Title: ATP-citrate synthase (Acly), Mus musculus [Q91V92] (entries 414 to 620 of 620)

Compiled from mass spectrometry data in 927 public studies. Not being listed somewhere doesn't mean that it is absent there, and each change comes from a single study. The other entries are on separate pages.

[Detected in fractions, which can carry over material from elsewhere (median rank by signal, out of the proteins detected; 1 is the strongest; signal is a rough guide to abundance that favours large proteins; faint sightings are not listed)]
mesothelial cells, membranes: rank 500 of 6000 (1 study)
embryonic stem cells, nuclear extract: rank 370 of 3200 (2 studies, 93 to 650)
brain, extracellular vesicles: rank 300 of 2100 (3 studies, 170 to 1100)
synaptosomes: rank 320 of 2300 (2 studies, 300 to 340)
embryonic fibroblasts, membranes: rank 410 of 3700 (1 study)
cerebral cortex, synaptosomes: rank 540 of 6400 (2 studies, 240 to 830)
stem cells, chromatin: rank 450 of 4300 (1 study)
placenta, extracellular vesicles: rank 240 of 1200 (1 study)
intestinal organoids, mitochondria: rank 360 of 2700 (1 study)
Tm1 cells, culture medium: rank 220 of 940 (1 study)
hepatic stellate cells, membranes: rank 450 of 3900 (1 study)
iKras PDAC cells, OOPS organic phase: rank 370 of 2600 (1 study)
C2C12 cells, cytoplasm: rank 610 of 6900 (1 study)
lung, nuclear extract: rank 640 of 7400 (1 study)
embryonic stem cells, chromatin: rank 440 of 3500 (3 studies, 280 to 660)
primary hepatocytes, insoluble fraction: rank 350 of 2200 (1 study)
striatum, synaptosomes: rank 700 of 7800 (1 study)
cerebral cortex, cytosol: rank 740 of 8200 (1 study)
MC3T3-E1 cells, matrix vesicles: rank 330 of 1600 (1 study)
lung, insoluble fraction: rank 360 of 2000 (1 study)
striatum, crude synaptosomes: rank 240 of 830 (1 study)
pluripotent stem cells, chromatin: rank 620 of 5600 (1 study)
C2C12 myotubes, culture medium: rank 290 of 1200 (1 study)
cytotoxic T cells, culture medium: rank 270 of 1000 (1 study)
cytotoxic T cells, extracellular vesicles: rank 330 of 1500 (1 study)
brain and spinal cord, myelin: rank 550 of 4400 (1 study)
brain, mitochondria: rank 430 of 2700 (2 studies, 380 to 490)
liver, mitochondria: rank 370 of 1900 (2 studies, 260 to 470)
3T3-J2 fibroblasts, culture medium: rank 280 of 1100 (1 study)
gastrocnemius muscle, soluble fraction: rank 560 of 4300 (1 study)
small intestinal epithelial cells, membranes: rank 680 of 6400 (1 study)
hippocampus, cytosol: rank 770 of 7800 (1 study)
brain, synaptosomes: rank 380 of 1800 (1 study)
embryonic stem cells, nucleus: rank 670 of 5400 (2 studies, 200 to 1100)
reprogrammed hepatocytes, culture medium: rank 380 of 1700 (1 study)
B16-F1 cells, extracellular vesicles: rank 360 of 1500 (1 study)
T-cell blasts, T-cell immunological synaptosomes: rank 560 of 3300 (1 study)
gonadal white adipocytes, culture medium: rank 820 of 6900 (1 study)
hippocampus, synaptosomes: rank 690 of 4900 (4 studies, 270 to 1100)
astrocytes, culture medium: rank 590 of 3400 (1 study)
brain endothelial cells, extracellular vesicles: rank 720 of 4900 (1 study)
inferior colliculus, synaptosome-enriched P2 fraction: rank 710 of 4700 (1 study)
hippocampus, P2 membrane fraction: rank 550 of 2900 (1 study)
urinary bladder, integral membranes: rank 450 of 1800 (1 study)
liver, nucleus: rank 550 of 2800 (1 study)
B16-F1R2 cells, extracellular vesicles: rank 430 of 1500 (1 study)
B16-F10 cells, extracellular vesicles: rank 440 of 1500 (1 study)
induced regulatory T cells, cell surface: rank 570 of 2400 (1 study)
striatum, synaptic membranes: rank 620 of 2700 (2 studies, 560 to 680)
brain, pericentric heterochromatin: rank 640 of 2800 (1 study)
forebrain, integral membranes: rank 550 of 1900 (1 study)
RAW264.7 cells, phagosomes: rank 660 of 2800 (1 study)
lung, extracellular vesicles: rank 660 of 2600 (1 study)
T-cell blasts, exosomes: rank 750 of 3100 (1 study)
brain microvessels, microvascular fragments: rank 1300 of 9100 (1 study)
iKras PDAC cells, RNA-bound proteins (OOPS interface): rank 720 of 2600 (1 study)
heart, membranes: rank 1000 of 4900 (1 study)
brown adipocytes, mitochondria: rank 840 of 3200 (1 study)
cerebellum, synaptic membranes: rank 810 of 3000 (1 study)
kidney, nuclear extract: rank 1300 of 7200 (1 study)
prefrontal cortex, synaptic membranes: rank 890 of 3100 (1 study)
heart left ventricle, soluble fraction: rank 1000 of 3800 (1 study)
bone marrow, membranes: rank 1700 of 8500 (1 study)

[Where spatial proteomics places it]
cytosol: E14TG2a cells, RAW264.7 cells

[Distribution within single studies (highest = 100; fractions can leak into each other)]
liver 100, brain 50, kidney 39
thymus 100, spleen 63, kidney 25, lung 24
tendon 100, muscle-tendon junction 10, skeletal muscle 6
liver 100, kidney 56, brain 48
gonadal adipose tissue 100, subcutaneous white adipose tissue 90, large intestine 89, liver 87, down to heart 11
sciatic nerve 100, dorsal root ganglion 71, dorsal spinal cord 48, paw skin 43
fractions of neural stem cells: cytosol 100, whole 43, nucleus 5
fractions of 4T1 cells: small extracellular vesicles 100, large extracellular vesicles 85, 2800 g pellet 53, blebbisomes 49, down to motile vesicles 28

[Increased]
low-quality vs standard-quality feeder layer, medium at 6 h — conditioned medium of lethally irradiated mouse 3T3-J2 fibroblast feeder cells — 2.2x (n=3)
low-quality vs standard-quality feeder layer, medium at 16 h — conditioned medium of lethally irradiated mouse 3T3-J2 fibroblast feeder cells — 2.5x (n=3)
trametinib plus nintedanib (3 days) vs untreated — secreted proteins in concentrated culture supernatant of mouse 9091 pancreatic cancer cells — 1.6x (n=3)
obese vs lean mice, SEC-isolated AdEVs — adipocyte-derived extracellular vesicles from epididymal white adipose tissue of male C57BL/6J mice, isolated by size-exclusion chromatography — 2.6x (n=4)
day 17 vs day 11 — amniotic fluid of mouse fetuses — 5.5x (n=3)
angiotensin II infusion vs saline — aorta segments of adult male Ldlr-/- mice — 1.7x (n=48)
anti-IgM + anti-CD40 (40 h) vs naive — B cells purified from lymph nodes of adult C57BL/6 mice — 1.7x (n=3)
anti-IgM + anti-CD40 + IL-4 (40 h) vs naive — B cells purified from lymph nodes of adult C57BL/6 mice — 1.6x (n=3)
cold (6 °C) for 7 days vs thermoneutrality (30 °C) — crude mitochondrial fraction from brown adipose tissue of adult mice — 8.9x (n=3)
CD3/CD28 stimulation for 48 h vs not stimulated, Foxk1 knockout — CD8+ T cells from wild-type mice — 2.4x (n=4)
DEN-induced tumor vs nontumor tissue of DEN-treated mice — mitochondria isolated from liver of adult C3H/HeJ mice — 1.6x (n=9)
Coasy ASO vs control ASO, both on CDAHFD — liver of mice — 2.4x (n=6)
4 weeks vs 1 week of age — liver of C57BL/6J mice — 4.3x (n=10)
lanifibranor (30 mg/kg, 21 days) vs vehicle — liver of female Lal-/- (lysosomal acid lipase-deficient) mice — 1.7x (n=4)
30 °C vs 22 °C housing, both on fast food-mimicking diet for 16 weeks — liver of adult male mice — 2.1x (n=7)
monocytic MDSC vs TAM — purified monocytic myeloid-derived suppressor cells differentiated ex vivo from bone marrow of C57BL/6 mice vs ex vivo differentiated bone marrow-derived myeloid cells of C57BL/6 mice cultured in B16F0-MCSF conditioned medium — 2.7x (n=3)
24 h activation with anti-CD3/CD28 vs resting, young mice — naive CD4+ T cells purified from spleens of mice — 2x (n=3)
Erk1 R84H vs wild-type Erk1, day 3 — NIH3T3 mouse fibroblast stable clones expressing human Erk1 — 1.6x (n=3)
overfeeding-induced obesity vs ad libitum obesity — conditioned medium from ex vivo cultured perigonadal adipose tissue of adult male C57BL/6J mice — 3.5x (n=5)
DMXAA (4 h) vs DMSO — serum-free conditioned medium of mouse RAW264.7 macrophage cells — 1.6x (n=3)
Maea conditional knockout (Vav1-Cre) vs wild type — sorted blood reticulocytes of mice — 1.4x (n=2)
fluvastatin pre-treatment vs none, both LPS + IL-4 in normal medium — splenic B cells from adult C57BL/6J mice — 1.5x (n=4)
activated (CD11a-positive) vs control (CD11a-negative) CD4+ T cells, in wild-type mice — flow-sorted splenic CD4+ T cells from Plasmodium chabaudi-infected mice at day 6 of infection — 1.5x (n=3)
activated (CD11a-positive) vs control (CD11a-negative) CD4+ T cells, in P2rx7 knockout mice — flow-sorted splenic CD4+ T cells from Plasmodium chabaudi-infected mice at day 6 of infection — 1.6x (n=3)
cold (5 °C) vs thermoneutral (30 °C), 3 weeks — subcutaneous white adipose tissue of male C57BL/6J mice — 3.9x (n=5)
5% protein vs 20% protein diet, both high-carbohydrate, wild type — white adipose tissue of mice — 3.5x (n=4)

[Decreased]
Lactobacillus reuteri lysate vs untreated, day 8 of differentiation — 3T3-L1 adipocytes differentiated in culture — 1.9x (n=4)
quizartinib (24 h) vs untreated — mouse Ba/F3 cells expressing FLT3-ITD with the insertion in the juxtamembrane domain — 1.6x (n=4)
quizartinib (24 h) vs untreated — mouse Ba/F3 cells expressing FLT3-ITD with the insertion in the tyrosine kinase domain — 1.5x (n=4)
high-fat diet vs normal chow diet — interscapular brown adipose tissue of mice — 5.7x (n=4)
12 weeks high-fat diet vs chow diet, in wild type — brown adipose tissue of mice — 4.8x (n=4)
diet-induced obesity (high-fat diet) vs normal chow control — brown adipose tissue of adult male C57BL/6J mice — 2.1x (n=6)
Acly shRNA knockdown vs control — mouse C3H10T1/2 cells — 9.7x (n=3)
DSS-induced colitis vs healthy control — colon of adult C57BL/6 mice — 1.5x (n=2)
wild-type C. rodentium-attached cells (6 dpi) vs uninfected — EpCAM+ colonic epithelial cells sorted from distal colon of C57BL/6 mice — 1.7x (n=3)
CRM12 C. rodentium-attached cells (6 dpi) vs uninfected — EpCAM+ colonic epithelial cells sorted from distal colon of C57BL/6 mice — 1.7x (n=3)
CYLD-deficient vs wild-type, day 4 of reprogramming — mouse embryonic fibroblasts and early iPSC colonies during reprogramming with Yamanaka factors — 1.6x (n=3)
Dmxl1 and Dmxl2 double knockout vs control sgRNA — conditioned Opti-MEM medium (secretome) of doxycycline-induced Cas9 mouse embryonic fibroblasts — 1.7x (n=5)
serum/LIF steady state vs 2iL ground state — mouse E14Tg2a embryonic stem cells — 1.9x (n=3)
2iL to serum/LIF for 1 day vs 2iL — mouse E14Tg2a embryonic stem cells — 1.5x (n=3)
2iL to serum/LIF for 3 days vs 2iL — mouse E14Tg2a embryonic stem cells — 1.6x (n=3)
2iL to serum/LIF for 7 days vs 2iL — mouse E14Tg2a embryonic stem cells — 1.5x (n=3)
8 weeks high-fat diet vs 8 weeks regular chow — epididymal visceral white adipose tissue of mice — 5x (n=5)
4 weeks high-fat diet then 4 weeks chow vs 8 weeks regular chow — epididymal visceral white adipose tissue of mice — 5.3x (n=5)
db/db diabetes vs lean db/m, both treated with AAV9-GFP — heart tissue of adult mice (db/m or db/db, C57BLKS/J background) — 6.4x (n=4)
high-fat diet-induced obesity vs chow-fed control — inguinal white adipose tissue of adult male C57BL/6J mice — 3.4x (n=5)
Apc/Smad4 intestinal cancer cachexia vs wild-type littermates, females — liver of C57BL/6N-background mice — 2x (n=2)
Apc/Smad4 intestinal cancer cachexia vs wild-type littermates, males — liver of C57BL/6N-background mice — 1.7x (n=2)
SEKI melanoma xenograft cachexia vs tumour-free controls, females — liver of BALB/c nude mice — 1.3x (n=2)
CDAHFD vs regular chow — liver of mice — 2.3x (n=6)
2% cholesterol vs none, both Coasy ASO on CDAHFD — liver of mice — 1.7x (n=6)
high-fat diet alternating with ketogenic diet vs high-fat diet alone — liver of adult male C57BL/6J mice — 3.1x (n=2)
hepatocyte Tsc1 knockout with RagA GTP vs wild type — livers of adult female mice after 24 h fasting — 1.4x (n=4)
liver-specific Lonp1 knockout vs wild type — liver of mice — 2.8x (n=3)
cold (5 °C) vs thermoneutral (30 °C), 3 weeks — liver of male C57BL/6J mice — 2.3x (n=8)
high-fat diet vs low-fat diet — liver of mice — 2.9x (n=5)
bleomycin (21 days) vs PBS, in wild type — lung of adult C57BL/6J mice — 1.4x (n=3)
32 °C vs 37 °C, both in 350 mOsm/l medium — quiescent primary lung fibroblasts from mice, grown to confluence in culture — 1.5x (n=2)
day 21 vs day 7 of osteogenic differentiation — matrix vesicles isolated from extracellular matrix of MC3T3-E1 mouse osteoblast cultures — 1.7x (n=3)
valinomycin vs vehicle — mouse NIH-3T3 fibroblasts — 1.7x (n=3)
R6/2 vs non-carrier, both with astrocyte-targeted ZFP — striatum of mice — 1.6x (n=3)
high-fat diet vs control diet — subcutaneous white adipose tissue of adult male C57BL/6 mice — 7.4x (n=6)
high-fat diet in low responders vs control diet — subcutaneous white adipose tissue of adult male C57BL/6 mice — 5.8x (n=5)
high-fat diet vs control diet — visceral white adipose tissue of adult male C57BL/6 mice — 4.3x (n=6)
high-fat diet in low responders vs control diet — visceral white adipose tissue of adult male C57BL/6 mice — 3.8x (n=6)

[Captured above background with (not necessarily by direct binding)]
Camk2a-TurboID neuron pull-down vs no-TurboID control pull-down — streptavidin pull-downs from cortex of adult mice — 25x (n=3)
TUBA4A pull-down vs GFP alone — affinity pull-downs from cultured mouse cells — 2.3x (n=8)
mTurbo-RBM7 (10 min biotin) vs untagged cells (10 min biotin) — streptavidin pull-downs from mouse embryonic stem cells — 4.4x (n=3)
GR ChIP vs IgG ChIP, high-fat diet — anti-GR chromatin pull-downs from liver of mice on a high-fat diet vs anti-IgG chromatin pull-downs from liver of mice on a high-fat diet — 5.2x (n=3)
APEX2 labeling vs APEX2-negative control — streptavidin pull-downs from medial forebrain bundle of adult mice with APEX2 expressed in dopaminergic neurons — 3x (n=4)
APEX2-CCNF biotinylation with biotin-phenol vs without biotin-phenol — streptavidin pull-downs from mouse N2a cells stably expressing myc-APEX2-CCNF — 2.2x (n=3)
Foxl2 ChIP-SICAP vs no-antibody control — ovaries of adult mice, chromatin pull-downs — quantified only in Foxl2 ChIP (n=2)
anti-DDX41 pull-down from wild-type vs IgG control pull-down — anti-DDX41 or IgG immunoprecipitates from mouse retina — 2.9x (n=4)
APEX2 labeling vs APEX2-negative control — streptavidin pull-downs from striatum of adult mice with APEX2 expressed in dopaminergic neurons — 9.7x (n=4)

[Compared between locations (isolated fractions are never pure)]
MoVes vs small EVs — extracellular vesicles from mouse 4T1 breast cancer cells — 3.2x lower (n=3)
MoVes vs large EVs — extracellular vesicles from mouse 4T1 breast cancer cells — 3.5x lower (n=3)
brain capillary fraction vs whole brain lysate — Mus musculus — 5.9x lower (n=4)
isolated brain endothelial cells vs full brain tissue — Mus musculus — 3.2x lower (n=4)
distal vs proximal colon epithelium — Mus musculus — 2.6x higher (n=4)
kidney vs liver — Mus musculus ribosomes — 3.3x lower (n=4)
kidney vs liver, ZT4 — Mus musculus nuclear extract — 3.1x lower (n=3)
kidney vs liver, ZT7 — Mus musculus nuclear extract — 3.3x lower (n=3)
lobule layer 8 vs lobule layer 1 — hepatocytes sorted by CD73 and E-cadherin from mouse liver — 4.9x higher (n=5)
liver vs kidney — Mus musculus — 1.5x higher (n=4)
liver vs brain — Mus musculus — 2x higher (n=2)
liver vs brain — Mus musculus — 2.1x higher (n=2)
lung vs liver — Mus musculus membranes — 2.3x lower (n=3)
lung vs liver, ZT7 — Mus musculus nuclear extract — 1.8x lower (n=3)
nucleus vs whole cell input — mouse neural stem cells — 8.7x lower (n=4)
nucleus vs cytosol — mouse neural stem cells — 20x lower (n=4)
right atrium vs right ventricle — heart tissue of mice — 1.8x higher (n=3)
epithelial cell-enriched fraction vs whole jejunum tissue — Mus musculus — 1.9x lower (n=9)
TIS vs parental cell lysate — Mus musculus T-cell blasts — 2x lower (n=3)
exosomes vs parental cell lysate — Mus musculus T-cell blasts — 2.2x lower (n=3)
TIS vs parental cell lysate — Mus musculus T-cell blasts — 2.1x lower (n=3)
tendon vs central muscle — soleus muscle of mice, dissected into parts — 14x higher (n=4)
tendon vs muscle-tendon junction — soleus muscle of mice, dissected into parts — 9.6x higher (n=4)

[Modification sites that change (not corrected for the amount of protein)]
K1077 ubiquitination (K-ε-GG remnant) (F6W1W7): high-fat diet vs low-fat diet — liver of mice — 4.1x lower (n=5)
K4 ubiquitination (K-GG remnant) (Q91V92): high-fat diet-induced obesity vs lean chow diet — epididymal white adipose tissue of male C57BL/6J mice — 2.4x lower (n=3)
S455 phosphorylation (Q91V92): insulin stimulation vs no insulin, both untreated — 3T3-L1 adipocytes differentiated in culture from fibroblasts — 5.7x higher (n=4)
S455 phosphorylation (Q91V92): insulin (100 nM, 10 min) vs no insulin, in control cells — mouse 3T3-L1 adipocytes differentiated in culture — 7.6x higher (n=6)
S455 phosphorylation (Q91V92): insulin (100 nM, 10 min) vs no insulin, in chronic insulin-treated cells — mouse 3T3-L1 adipocytes differentiated in culture — 4.1x higher (n=4)
S455 phosphorylation (Q91V92): insulin (100 nM, 10 min) vs no insulin, in dexamethasone-treated cells — mouse 3T3-L1 adipocytes differentiated in culture — 5.4x higher (n=4)
S455 phosphorylation (Q91V92): insulin (100 nM, 10 min) vs no insulin, in TNF-treated cells — mouse 3T3-L1 adipocytes differentiated in culture — 12x higher (n=4); this study has 6 more such comparisons
S455 phosphorylation (Q91V92): ruxolitinib and EPO vs EPO alone, wild-type JAK2 — mouse Ba/F3 pro-B cells expressing JAK2 — 3.1x lower (n=4)
S455 phosphorylation (Q91V92): Ybx1 shRNA knockdown vs non-targeting shRNA — mouse Ba/F3 pro-B cells expressing JAK2 V617F — 1.7x lower (n=4)
S455 phosphorylation (Q91V92): quizartinib (24 h) vs untreated — mouse Ba/F3 cells expressing FLT3-ITD with the insertion in the tyrosine kinase domain — 2.8x lower (n=4)
S455 phosphorylation (Q91V92): HBSS starvation (1 h) vs fed DMEM, in ULK1-re-expressing cells — ULK1/ULK2 double knockout mouse embryonic fibroblasts — 2.7x lower (n=5)
S455 phosphorylation (P53396): 4OHT induction of cRAF-ErT2 (2 h) vs non-induced, both with DMSO — Erk1-knockout, Erk2-null mouse embryonic stem cells expressing analogue-sensitive Erk2 Q103A and inducible cRAF-ErT2 — 1.8x higher (n=3)
S455 phosphorylation (P53396): 1-NM-PP1 vs DMSO pretreatment, both with 4OHT induction — Erk1-knockout, Erk2-null mouse embryonic stem cells expressing analogue-sensitive Erk2 Q103A and inducible cRAF-ErT2 — 2.3x lower (n=3)
S455 phosphorylation (Q91V92): hepatocyte Lkb1 knockout vs wild type, fasted — liver of adult male fasted mice with inducible hepatocyte-specific Lkb1 deletion or Cre-negative Lkb1 flox littermate controls — 8.2x lower (n=4)
S455 phosphorylation (Q91V92): long-acting glucagon analogue vs vehicle, chow diet — liver of mice — 2.7x higher (n=4)
S455 phosphorylation (Q91V92): 450 mOsm/l medium vs 350 mOsm/l control, both at 37 °C — quiescent primary lung fibroblasts from mice, grown to confluence in culture — 2x higher (n=2)
S455 phosphorylation (Q91V92): 32 °C vs 37 °C, both in 350 mOsm/l medium — quiescent primary lung fibroblasts from mice, grown to confluence in culture — 2.1x lower (n=2)
S455 phosphorylation (Q91V92): Fgfr2 lacking exon 18 overexpression vs GFP — mouse NMuMG mammary epithelial cells stably expressing the indicated construct — 2x higher (n=4)
S455 phosphorylation (Q91V92): Fgfr2 lacking exon 18 vs full-length Fgfr2 — mouse NMuMG mammary epithelial cells stably expressing the indicated construct — 2.3x higher (n=4)
S455 phosphorylation (Q91V92): Fgfr2 lacking exon 18 fused to Bicc1 vs full-length Fgfr2 fused to Bicc1 — mouse NMuMG mammary epithelial cells stably expressing the indicated construct — 2.6x higher (n=3)
S455 phosphorylation (Q91V92): norepinephrine (30 min) vs untreated — isolated pancreatic islets of mice — 1.8x lower (n=3)
S457 phosphorylation (Q91V92): insulin (100 nM, 10 min) vs no insulin, in control cells — mouse 3T3-L1 adipocytes differentiated in culture — quantified only in control insulin (n=6)
S457 phosphorylation (Q91V92): insulin (100 nM, 10 min) vs no insulin, in dexamethasone-treated cells — mouse 3T3-L1 adipocytes differentiated in culture — quantified only in dex insulin (n=4)
S457 phosphorylation (Q91V92): chronic insulin vs untreated, both insulin-stimulated — mouse 3T3-L1 adipocytes differentiated in culture — 1.9x lower (n=4)
S457 phosphorylation (Q91V92): dexamethasone vs untreated, both insulin-stimulated — mouse 3T3-L1 adipocytes differentiated in culture — 1.8x lower (n=4)
S457 phosphorylation (Q91V92): TNF vs untreated, both insulin-stimulated — mouse 3T3-L1 adipocytes differentiated in culture — 1.9x lower (n=4)
S457 phosphorylation (Q91V92): pilocarpine-induced status epilepticus vs mock treatment, both 4 h after, diazepam given to both — hippocampus of adult male C57BL/6N mice — 1.6x lower (n=4)
S459 phosphorylation (Q91V92): insulin (100 nM, 10 min) vs no insulin, in MPQ-treated cells — mouse 3T3-L1 adipocytes differentiated in culture — quantified only in MPQ insulin (n=4)
S653 phosphorylation (Q91V92): chronic insulin vs untreated, both insulin-stimulated — mouse 3T3-L1 adipocytes differentiated in culture — 1.6x lower (n=4)
S653 phosphorylation (Q91V92): dexamethasone vs untreated, both insulin-stimulated — mouse 3T3-L1 adipocytes differentiated in culture — 2.6x lower (n=4)
S653 phosphorylation (Q91V92): TNF vs untreated, both insulin-stimulated — mouse 3T3-L1 adipocytes differentiated in culture — 2x lower (n=4)
S653 phosphorylation (Q91V92): dexamethasone vs untreated, both unstimulated — mouse 3T3-L1 adipocytes differentiated in culture — 2.6x lower (n=4)
S653 phosphorylation (Q91V92): TNF vs untreated, both unstimulated — mouse 3T3-L1 adipocytes differentiated in culture — 2.4x lower (n=4)
T447 phosphorylation (Q91V92): dexamethasone vs untreated, both insulin-stimulated — mouse 3T3-L1 adipocytes differentiated in culture — 2.6x higher (n=4)
T447 phosphorylation (Q91V92): dexamethasone vs untreated, both unstimulated — mouse 3T3-L1 adipocytes differentiated in culture — 2.3x higher (n=4)
Y1074 phosphotyrosine (Q91V92): Fgfr2 lacking exon 18 vs full-length Fgfr2 — mouse NMuMG mammary epithelial cells stably expressing the indicated construct — 1.6x higher (n=3)
Y131 phosphotyrosine (Q91V92): Fgfr2 lacking exon 18 vs full-length Fgfr2 — mouse NMuMG mammary epithelial cells stably expressing the indicated construct — 1.6x higher (n=3)
Y227 phosphotyrosine (Q91V92): Fgfr2 lacking exon 18 vs full-length Fgfr2 — mouse NMuMG mammary epithelial cells stably expressing the indicated construct — 1.9x higher (n=3)